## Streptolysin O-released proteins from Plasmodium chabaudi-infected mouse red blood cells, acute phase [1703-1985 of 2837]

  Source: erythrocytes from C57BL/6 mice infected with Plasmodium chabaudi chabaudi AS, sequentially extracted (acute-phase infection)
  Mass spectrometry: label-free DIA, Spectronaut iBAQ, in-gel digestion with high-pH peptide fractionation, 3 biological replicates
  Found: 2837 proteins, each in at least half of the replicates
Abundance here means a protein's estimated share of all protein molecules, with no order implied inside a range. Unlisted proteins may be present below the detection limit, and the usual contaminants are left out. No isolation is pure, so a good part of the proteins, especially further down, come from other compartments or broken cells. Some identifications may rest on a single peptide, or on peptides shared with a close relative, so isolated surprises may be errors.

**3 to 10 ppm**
Abcc1 (Multidrug resistance-associated protein 1) [O35379] from Mus musculus; Abhd10 (Palmitoyl-protein thioesterase ABHD10, mitochondrial) [Q6PE15] from Mus musculus; Acly (ATP-citrate synthase) [Q91V92] from Mus musculus; Add3 (Gamma-adducin) [Q9QYB5] from Mus musculus; Agfg1 (Arf-GAP domain and FG repeat-containing protein 1) [Q8K2K6] from Mus musculus; Ak1 (Adenylate kinase isoenzyme 1) [Q9R0Y5] from Mus musculus; Amy1 (Alpha-amylase 1) [P00687] from Mus musculus; Anxa4 (Annexin A4) [P97429] from Mus musculus; Ap1g1 (AP-1 complex subunit gamma-1) [P22892] from Mus musculus.
Apbb1ip (Amyloid beta A4 precursor protein-binding family B member 1-interacting protein) [Q8R5A3] from Mus musculus; Apobec3 (DNA dC->dU-editing enzyme APOBEC-3) [Q99J72] from Mus musculus; Apoh (Beta-2-glycoprotein 1) [Q01339] from Mus musculus; Arl6ip1 (ADP-ribosylation factor-like protein 6-interacting protein 1) [Q9JKW0] from Mus musculus; Asl (Argininosuccinate lyase) [Q91YI0] from Mus musculus; Asns (Asparagine synthetase [glutamine-hydrolyzing]) [Q61024] from Mus musculus; Atg7 (Ubiquitin-like modifier-activating enzyme ATG7) [Q9D906] from Mus musculus; Atp6v1g1 (V-type proton ATPase subunit G 1) [Q9CR51] from Mus musculus; Babam2 (BRISC and BRCA1-A complex member 2) [Q8K3W0] from Mus musculus.
Bid (BH3-interacting domain death agonist) [P70444] from Mus musculus; Bles03 (UPF0696 protein C11orf68 homolog) [Q8VD62] from Mus musculus; Bmp2k (BMP-2-inducible protein kinase) [Q91Z96] from Mus musculus; Cab39 (Calcium-binding protein 39) [Q06138] from Mus musculus; Casp6 (Caspase-6) [O08738] from Mus musculus; Casp8 (Caspase-8) [O89110] from Mus musculus; Cdh6 (Cadherin-6) [P97326] from Mus musculus; Chmp1b1 (Charged multivesicular body protein 1B1) [Q99LU0] from Mus musculus; Clpx (ATP-dependent clpX-like chaperone, mitochondrial) [Q9JHS4] from Mus musculus.
Cmas (N-acylneuraminate cytidylyltransferase) [Q99KK2] from Mus musculus; Cnp (2',3'-cyclic-nucleotide 3'-phosphodiesterase) [P16330] from Mus musculus; Coasy (Bifunctional coenzyme A synthase) [Q9DBL7] from Mus musculus; Copb1 (Coatomer subunit beta) [Q9JIF7] from Mus musculus; Coro7 (Coronin-7) [Q9D2V7] from Mus musculus; Cotl1 (Coactosin-like protein) [Q9CQI6] from Mus musculus; Cox15 (Heme A synthase COX15) [Q8BJ03] from Mus musculus; Cryz (Quinone oxidoreductase) [P47199] from Mus musculus; Csrp1 (Cysteine and glycine-rich protein 1) [P97315] from Mus musculus.
Dapk2 (Death-associated protein kinase 2) [Q8VDF3] from Mus musculus; Dcaf6 (DDB1- and CUL4-associated factor 6) [Q9DC22] from Mus musculus; Ddah2 (Putative hydrolase DDAH2) [Q99LD8] from Mus musculus; Ddx6 (Probable ATP-dependent RNA helicase DDX6) [P54823] from Mus musculus; Dhx9 (ATP-dependent RNA helicase A) [O70133] from Mus musculus; Dnajb6 (DnaJ homolog subfamily B member 6) [O54946] from Mus musculus; Dpysl2 (Dihydropyrimidinase-related protein 2) [O08553] from Mus musculus; Drg2 (Developmentally-regulated GTP-binding protein 2) [Q9QXB9] from Mus musculus; Edc4 (Enhancer of mRNA-decapping protein 4) [Q3UJB9] from Mus musculus.
Efhd2 (EF-hand domain-containing protein D2) [Q9D8Y0] from Mus musculus; Efl1 (Elongation factor-like GTPase 1) [Q8C0D5] from Mus musculus; Eif2ak2 (Interferon-induced, double-stranded RNA-activated protein kinase) [Q03963] from Mus musculus; Eif2d (Eukaryotic translation initiation factor 2D) [Q61211] from Mus musculus; Eif4h (Eukaryotic translation initiation factor 4H) [Q9WUK2] from Mus musculus; Elavl1 (ELAV-like protein 1) [P70372] from Mus musculus; Erap1 (Endoplasmic reticulum aminopeptidase 1) [Q9EQH2] from Mus musculus; Exog (Nuclease EXOG, mitochondrial) [Q8C163] from Mus musculus; F13a1 (Coagulation factor XIII A chain) [Q8BH61] from Mus musculus.
F2 (Prothrombin) [P19221] from Mus musculus; Fadd (FAS-associated death domain protein) [Q61160] from Mus musculus; Fbxo30 (F-box only protein 30) [Q8BJL1] from Mus musculus; Fcho2 (F-BAR domain only protein 2) [Q3UQN2] from Mus musculus; Flad1 (FAD synthase) [Q8R123] from Mus musculus; Fmod (Fibromodulin) [P50608] from Mus musculus; Fn1 (Fibronectin) [P11276] from Mus musculus; Fxr1 (RNA-binding protein FXR1) [Q61584] from Mus musculus; Gc (Vitamin D-binding protein) [P21614] from Mus musculus.
Gcdh (Glutaryl-CoA dehydrogenase, mitochondrial) [Q60759] from Mus musculus; Gipc1 (PDZ domain-containing protein GIPC1) [Q9Z0G0] from Mus musculus; Gmps (GMP synthase [glutamine-hydrolyzing]) [Q3THK7] from Mus musculus; Gorasp2 (Golgi reassembly-stacking protein 2) [Q99JX3] from Mus musculus; Gstt2 (Glutathione S-transferase theta-2) [Q61133] from Mus musculus; Hdac10 (Polyamine deacetylase HDAC10) [Q6P3E7] from Mus musculus; Hgh1 (Protein HGH1 homolog) [Q8C3I8] from Mus musculus; Hgs (Hepatocyte growth factor-regulated tyrosine kinase substrate) [Q99LI8] from Mus musculus; Hint1 (Adenosine 5'-monophosphoramidase HINT1) [P70349] from Mus musculus.
Irag1 (Inositol 1,4,5-triphosphate receptor associated 1) [Q9WUX5] from Mus musculus; Jmjd7 (Bifunctional peptidase and (3S)-lysyl hydroxylase Jmjd7) [P0C872] from Mus musculus; Kng1 (Kininogen-1) [O08677] from Mus musculus; Larp1 (La-related protein 1) [Q6ZQ58] from Mus musculus; Lasp1 (LIM and SH3 domain protein 1) [Q61792] from Mus musculus; Ldhb (L-lactate dehydrogenase B chain) [P16125] from Mus musculus; M6pr (Cation-dependent mannose-6-phosphate receptor) [P24668] from Mus musculus; Map2k2 (Dual specificity mitogen-activated protein kinase kinase 2) [Q63932] from Mus musculus; Map2k3 (Dual specificity mitogen-activated protein kinase kinase 3) [O09110] from Mus musculus.
Mapre2 (Microtubule-associated protein RP/EB family member 2) [Q8R001] from Mus musculus; Mesd (LRP chaperone MESD) [Q9ERE7] from Mus musculus; Mfn1 (Mitofusin-1) [Q811U4] from Mus musculus; Mif (Macrophage migration inhibitory factor) [P34884] from Mus musculus; Mrpl23 (Large ribosomal subunit protein uL23m) [O35972] from Mus musculus; Napg (Gamma-soluble NSF attachment protein) [Q9CWZ7] from Mus musculus; Ncapd2 (Condensin complex subunit 1) [Q8K2Z4] from Mus musculus; Ncln (BOS complex subunit NCLN) [Q8VCM8] from Mus musculus; Nmnat3 (Nicotinamide/nicotinic acid mononucleotide adenylyltransferase 3) [Q99JR6] from Mus musculus.
Nrbp1 (Nuclear receptor-binding protein) [Q99J45] from Mus musculus; Nt5dc3 (5'-nucleotidase domain-containing protein 3) [Q3UHB1] from Mus musculus; Osbp (Oxysterol-binding protein 1) [Q3B7Z2] from Mus musculus; Otud6b (Deubiquitinase OTUD6B) [Q8K2H2] from Mus musculus; Paip1 (Polyadenylate-binding protein-interacting protein 1) [Q8VE62] from Mus musculus; Parp10 (Protein mono-ADP-ribosyltransferase PARP10) [Q8CIE4] from Mus musculus; PCHAS_0102000 (geranylgeranyl transferase type-2 subunit beta, putative) from Plasmodium chabaudi; PCHAS_0105800 (polypyrimidine tract-binding protein, putative) from Plasmodium chabaudi; PCHAS_0105900 (conserved Plasmodium protein, unknown function) from Plasmodium chabaudi.
PCHAS_0110300 (SWI/SNF-related matrix-associated actin-dependent regulator of chromatin, putative) from Plasmodium chabaudi; PCHAS_0111600 (6-cysteine protein P12, putative) from Plasmodium chabaudi; PCHAS_0200011 (PIR protein) from Plasmodium chabaudi; PCHAS_0200021 (PIR protein) from Plasmodium chabaudi; PCHAS_0206500 (heptatricopeptide repeat and RAP domain-containing protein, putative) from Plasmodium chabaudi; PCHAS_0211400 (RNA-binding protein, putative) from Plasmodium chabaudi; PCHAS_0213500 (fam-a protein) from Plasmodium chabaudi; PCHAS_0307000 (serine repeat antigen 4, putative) from Plasmodium chabaudi; PCHAS_0318400 (fam-b protein) from Plasmodium chabaudi.
PCHAS_0402000 (serine/threonine protein kinase, putative) from Plasmodium chabaudi; PCHAS_0402700 (HAD superfamily protein, putative) from Plasmodium chabaudi; PCHAS_0404900 (protein dopey homolog, putative) from Plasmodium chabaudi; PCHAS_0408000 (splicing factor 3B subunit 1, putative) from Plasmodium chabaudi; PCHAS_0409400 (parasite-infected erythrocyte surface protein) from Plasmodium chabaudi; PCHAS_0410200 (phosphatidylinositol 3- and 4-kinase, putative) from Plasmodium chabaudi; PCHAS_0412600 (HSP20-like chaperone, putative) from Plasmodium chabaudi; PCHAS_0415700 (arginase, putative) from Plasmodium chabaudi; PCHAS_0418200 (AP-4 complex subunit epsilon, putative) from Plasmodium chabaudi.
PCHAS_0500100 (fam-a protein) from Plasmodium chabaudi; PCHAS_0501500 (rhoptry neck protein 12, putative) from Plasmodium chabaudi; PCHAS_0505400 (conserved Plasmodium protein, unknown function) from Plasmodium chabaudi; PCHAS_0509600 (conserved protein, unknown function) from Plasmodium chabaudi; PCHAS_0512600 (ribosome biogenesis protein RPF2, putative) from Plasmodium chabaudi; PCHAS_0515500 (protein GEXP15, putative) from Plasmodium chabaudi; PCHAS_0515600 (protein phosphatase inhibitor 3, putative) from Plasmodium chabaudi; PCHAS_0518900 (U2 snRNA/tRNA pseudouridine synthase, putative) from Plasmodium chabaudi; PCHAS_0522700 (transmembrane emp24 domain-containing protein, putative) from Plasmodium chabaudi.
PCHAS_0606000 (zinc finger protein, putative) from Plasmodium chabaudi; PCHAS_0607500 (pre-rRNA-processing protein ESF1, putative) from Plasmodium chabaudi; PCHAS_0613600 (histidine triad protein, putative) from Plasmodium chabaudi; PCHAS_0616800 (queuine tRNA-ribosyltransferase, putative) from Plasmodium chabaudi; PCHAS_0621400 (rhoptry-associated leucine zipper-like protein 1, putative) from Plasmodium chabaudi; PCHAS_0624500 (conserved protein, unknown function) from Plasmodium chabaudi; PCHAS_0624700 (Plasmodium exported protein, unknown function) from Plasmodium chabaudi; PCHAS_0701500 (fam-a protein) from Plasmodium chabaudi; PCHAS_0704300 (ribosome assembly protein 4, putative) from Plasmodium chabaudi.
PCHAS_0708100 (conserved Plasmodium protein, unknown function) from Plasmodium chabaudi; PCHAS_0708500 (OTU domain-containing protein, putative) from Plasmodium chabaudi; PCHAS_0711400 (beta-catenin-like protein 1, putative) from Plasmodium chabaudi; PCHAS_0716600 (histone acetyltransferase GCN5, putative) from Plasmodium chabaudi; PCHAS_0721400 (zinc finger protein, putative) from Plasmodium chabaudi; PCHAS_0725100 (structural maintenance of chromosomes protein 3, putative) from Plasmodium chabaudi; PCHAS_0729200 (protein SOC1, putative) from Plasmodium chabaudi; PCHAS_0731100 (fam-a protein) from Plasmodium chabaudi; PCHAS_0805100 (mediator of RNA polymerase II transcription subunit 10, putative) from Plasmodium chabaudi.
PCHAS_0808300 (cdc2-related protein kinase 4, putative) from Plasmodium chabaudi; PCHAS_0809000 (GTPase-activating protein, putative) from Plasmodium chabaudi; PCHAS_0814100 (tRNA (adenine(58)-N(1))-methyltransferase non-catalytic subunit TRM6, putative) from Plasmodium chabaudi; PCHAS_0814600 (conserved protein, unknown function) from Plasmodium chabaudi; PCHAS_0816500 (ribonuclease H2 subunit C, putative) from Plasmodium chabaudi; PCHAS_0818800 (conserved protein, unknown function) from Plasmodium chabaudi; PCHAS_0834100 (CSTF domain-containing protein, putative) from Plasmodium chabaudi; PCHAS_0901600 (chromatin remodeling protein, putative) from Plasmodium chabaudi; PCHAS_0904600 (conserved protein, unknown function) from Plasmodium chabaudi.
PCHAS_0906900 (pre-mRNA-processing factor 6, putative) from Plasmodium chabaudi; PCHAS_0911300 (cyclin-dependent-like kinase CLK3, putative) from Plasmodium chabaudi; PCHAS_0915500 (splicing factor U2AF small subunit, putative) from Plasmodium chabaudi; PCHAS_0920400 (conserved protein, unknown function) from Plasmodium chabaudi; PCHAS_0925700 (fam-d protein) from Plasmodium chabaudi; PCHAS_0927900 (phosphoacetylglucosamine mutase, putative) from Plasmodium chabaudi; PCHAS_0928800 (RNA-binding protein s1, putative) from Plasmodium chabaudi; PCHAS_0933500 (HECT-like E3 ubiquitin ligase, putative) from Plasmodium chabaudi; PCHAS_1004000 (pre-mRNA-processing-splicing factor 8, putative) from Plasmodium chabaudi.
PCHAS_1008100 (replication protein A1, large subunit, putative) from Plasmodium chabaudi; PCHAS_1011600 (queuine tRNA-ribosyltransferase, putative) from Plasmodium chabaudi; PCHAS_1023300 (surface protein P113, putative) from Plasmodium chabaudi; PCHAS_1024600 (conserved Plasmodium protein, unknown function) from Plasmodium chabaudi; PCHAS_1025100 (ATP-dependent RNA helicase DBP4, putative) from Plasmodium chabaudi; PCHAS_1027700 (ribosomal RNA small subunit methyltransferase A1, putative) from Plasmodium chabaudi; PCHAS_1034300 (WD repeat-containing protein, putative) from Plasmodium chabaudi; PCHAS_1036800 (transcription elongation factor SPT6, putative) from Plasmodium chabaudi; PCHAS_1041900 (fam-a protein) from Plasmodium chabaudi.
PCHAS_1104000 (centrosomal protein CEP120, putative) from Plasmodium chabaudi; PCHAS_1109400 (conserved protein, unknown function) from Plasmodium chabaudi; PCHAS_1117300 (rhomboid protease ROM10, putative) from Plasmodium chabaudi; PCHAS_1119600 (conserved Plasmodium protein, unknown function) from Plasmodium chabaudi; PCHAS_1124500 (conserved Plasmodium protein, unknown function) from Plasmodium chabaudi; PCHAS_1128600 (DNA polymerase epsilon catalytic subunit A, putative) from Plasmodium chabaudi; PCHAS_1131900 (conserved Plasmodium protein, unknown function) from Plasmodium chabaudi; PCHAS_1133500 (U3 small nucleolar RNA-associated protein 21, putative) from Plasmodium chabaudi; PCHAS_1135100 (exosome complex exonuclease RRP44, putative) from Plasmodium chabaudi.
PCHAS_1139900 (exosome complex component RRP45, putative) from Plasmodium chabaudi; PCHAS_1146700 (fam-a protein) from Plasmodium chabaudi; PCHAS_1201800 (conserved Plasmodium protein, unknown function) from Plasmodium chabaudi; PCHAS_1208400 (zinc finger protein, putative) from Plasmodium chabaudi; PCHAS_1209200 (PI31 domain-containing protein, putative) from Plasmodium chabaudi; PCHAS_1211800 (NLI interacting factor-like phosphatase, putative) from Plasmodium chabaudi; PCHAS_1212200 (U3 small nucleolar RNA-associated protein 13, putative) from Plasmodium chabaudi; PCHAS_1226400 (peptidyl-prolyl cis-trans isomerase, putative) from Plasmodium chabaudi; PCHAS_1226600 (tRNA pseudouridine synthase, putative) from Plasmodium chabaudi.
PCHAS_1227800 (peptidyl-prolyl cis-trans isomerase, putative) from Plasmodium chabaudi; PCHAS_1235500 (protein phosphatase PPM9, putative) from Plasmodium chabaudi; PCHAS_1239500 (conserved Plasmodium protein, unknown function) from Plasmodium chabaudi; PCHAS_1241700 (conserved Plasmodium protein, unknown function) from Plasmodium chabaudi; PCHAS_1243800 (nucleolar preribosomal GTPase, putative) from Plasmodium chabaudi; PCHAS_1244000 (conserved Plasmodium protein, unknown function) from Plasmodium chabaudi; PCHAS_1244300 (conserved Plasmodium protein, unknown function) from Plasmodium chabaudi; PCHAS_1303800 (bromodomain protein 4, putative) from Plasmodium chabaudi; PCHAS_1306800 (leucine carboxyl methyltransferase, putative) from Plasmodium chabaudi.
PCHAS_1309600 (geranylgeranyl transferase type-2 subunit alpha, putative) from Plasmodium chabaudi; PCHAS_1310000 (Sec7 domain-containing protein ARFGEF, putative) from Plasmodium chabaudi; PCHAS_1317400 (E3 ubiquitin-protein ligase ZNF598, putative) from Plasmodium chabaudi; PCHAS_1318900 (ribosome biogenesis protein TSR1, putative) from Plasmodium chabaudi; PCHAS_1325000 (chabaupain 1) from Plasmodium chabaudi; PCHAS_1326500 (conserved Plasmodium protein, unknown function) from Plasmodium chabaudi; PCHAS_1327000 (FYVE and coiled-coil domain-containing protein, putative) from Plasmodium chabaudi; PCHAS_1330400 (fam-a protein) from Plasmodium chabaudi; PCHAS_1334100 (protein phosphatase containing kelch-like domains, putative) from Plasmodium chabaudi.
PCHAS_1340900 (GTPase-activating protein, putative) from Plasmodium chabaudi; PCHAS_1341300 (conserved Plasmodium protein, unknown function) from Plasmodium chabaudi; PCHAS_1344300 (DEAD box helicase, putative) from Plasmodium chabaudi; PCHAS_1347400 (nicotinamide/nicotinic acid mononucleotide adenylyltransferase, putative) from Plasmodium chabaudi; PCHAS_1360300 (myosin A, putative) from Plasmodium chabaudi; PCHAS_1362600 (thioredoxin 2, putative) from Plasmodium chabaudi; PCHAS_1363200 (isocitrate dehydrogenase) from Plasmodium chabaudi; PCHAS_1367900 (conserved Plasmodium protein, unknown function) from Plasmodium chabaudi; PCHAS_1369900 (intron-binding protein aquarius, putative) from Plasmodium chabaudi.
PCHAS_1401800 (fam-a protein) from Plasmodium chabaudi; PCHAS_1403000 (deoxyhypusine hydroxylase, putative) from Plasmodium chabaudi; PCHAS_1404800 (PUB domain-containing protein, putative) from Plasmodium chabaudi; PCHAS_1405400 (MCL1 domain-containing protein, putative) from Plasmodium chabaudi; PCHAS_1405700 (translational activator GCN1, putative) from Plasmodium chabaudi; PCHAS_1411200 (tetratricopeptide repeat protein, putative) from Plasmodium chabaudi; PCHAS_1414400 (conserved Plasmodium protein, unknown function) from Plasmodium chabaudi; PCHAS_1421400 (conserved Plasmodium protein, unknown function) from Plasmodium chabaudi; PCHAS_1427200 (proteasome activator complex subunit 4, putative) from Plasmodium chabaudi.
PCHAS_1427800 (histone-arginine methyltransferase CARM1, putative) from Plasmodium chabaudi; PCHAS_1428000 (CCR4-associated factor 1, putative) from Plasmodium chabaudi; PCHAS_1437700 (ribosome biogenesis protein TSR3, putative) from Plasmodium chabaudi; PCHAS_1444500 (protein KIC2, putative) from Plasmodium chabaudi; PCHAS_1451000 (bromodomain protein 5, putative) from Plasmodium chabaudi; PCHAS_1451400 (conserved Plasmodium protein, unknown function) from Plasmodium chabaudi; PCHAS_1455500 (BTB/POZ domain-containing protein, putative) from Plasmodium chabaudi; PCHAS_1457700 (sulfhydryl oxidase, putative) from Plasmodium chabaudi; PCHAS_1461000 (conserved Plasmodium protein, unknown function) from Plasmodium chabaudi.
PCHAS_1461200 (epsin-like protein, putative) from Plasmodium chabaudi; PCHAS_1464500 (protein phosphatase PPM4, putative) from Plasmodium chabaudi; Pfdn5 (Prefoldin subunit 5) [Q9WU28] from Mus musculus; Pggt1b (Geranylgeranyl transferase type-1 subunit beta) [Q8BUY9] from Mus musculus; Pir (Pirin) [Q9D711] from Mus musculus; Pla2g4a (Cytosolic phospholipase A2) [P47713] from Mus musculus; Plg (Plasminogen) [P20918] from Mus musculus; Ppp1ca (Serine/threonine-protein phosphatase PP1-alpha catalytic subunit) [P62137] from Mus musculus; Psmb10 (Proteasome subunit beta type-10) [O35955] from Mus musculus.
Psmg1 (Proteasome assembly chaperone 1) [Q9JK23] from Mus musculus; Ptbp1 (Polypyrimidine tract-binding protein 1) [P17225] from Mus musculus; Pts (6-pyruvoyl tetrahydrobiopterin synthase) [Q9R1Z7] from Mus musculus; Rab3gap2 (Rab3 GTPase-activating protein non-catalytic subunit) [Q8BMG7] from Mus musculus; Rab5b (Ras-related protein Rab-5B) [P61021] from Mus musculus; Rabggtb (Geranylgeranyl transferase type-2 subunit beta) [P53612] from Mus musculus; Rfk (Riboflavin kinase) [Q8CFV9] from Mus musculus; Rragc (Ras-related GTP-binding protein C) [Q99K70] from Mus musculus; Rrm1 (Ribonucleoside-diphosphate reductase large subunit) [P07742] from Mus musculus.
Sec13 (Protein SEC13 homolog) [Q9D1M0] from Mus musculus; Septin8 (Septin-8) [Q8CHH9] from Mus musculus; Serpinb2 (Plasminogen activator inhibitor 2, macrophage) [P12388] from Mus musculus; Sh3glb1 (Endophilin-B1) [Q9JK48] from Mus musculus; Shmt1 (Serine hydroxymethyltransferase, cytosolic) [P50431] from Mus musculus; Skap2 (Src kinase-associated phosphoprotein 2) [Q3UND0] from Mus musculus; Stam (Signal transducing adapter molecule 1) [P70297] from Mus musculus; Stat5b (Signal transducer and activator of transcription 5B) [P42232] from Mus musculus; Stk16 (Serine/threonine-protein kinase 16) [O88697] from Mus musculus.
Tars3 (Threonine--tRNA ligase 2, cytoplasmic) [Q8BLY2] from Mus musculus; Tgfb1 (Transforming growth factor beta-1 proprotein) [P04202] from Mus musculus; Them6 (Protein THEM6) [Q80ZW2] from Mus musculus; Tom1 (Target of Myb1 membrane trafficking protein) [O88746] from Mus musculus; Trappc3 (Trafficking protein particle complex subunit 3) [O55013] from Mus musculus; Tsg101 (Tumor susceptibility gene 101 protein) [Q61187] from Mus musculus; Ttc38 (Tetratricopeptide repeat protein 38) [A3KMP2] from Mus musculus; Tubg1 (Tubulin gamma-1 chain) [P83887] from Mus musculus; Ube2b (Ubiquitin-conjugating enzyme E2 B) [P63147] from Mus musculus.
Ube3a (Ubiquitin-protein ligase E3A) [O08759] from Mus musculus; Ubp1 (Upstream-binding protein 1) [Q811S7] from Mus musculus; Ubqln4 (Ubiquilin-4) [Q99NB8] from Mus musculus; Ufd1 (Ubiquitin recognition factor in ER-associated degradation protein 1) [P70362] from Mus musculus; Unc13d (Protein unc-13 homolog D) [B2RUP2] from Mus musculus; Usp10 (Ubiquitin carboxyl-terminal hydrolase 10) [P52479] from Mus musculus; Usp47 (Ubiquitin carboxyl-terminal hydrolase 47) [Q8BY87] from Mus musculus; Vamp7 (Vesicle-associated membrane protein 7) [P70280] from Mus musculus; Vbp1 (Prefoldin subunit 3) [P61759] from Mus musculus.
Vnn3 (Vascular non-inflammatory molecule 3) [Q9QZ25] from Mus musculus; Wdr45 (WD repeat domain phosphoinositide-interacting protein 4) [Q91VM3] from Mus musculus; Yme1l1 (ATP-dependent zinc metalloprotease YME1L1) [O88967] from Mus musculus; Zc3hav1 (Zinc finger CCCH-type antiviral protein 1) [Q3UPF5] from Mus musculus.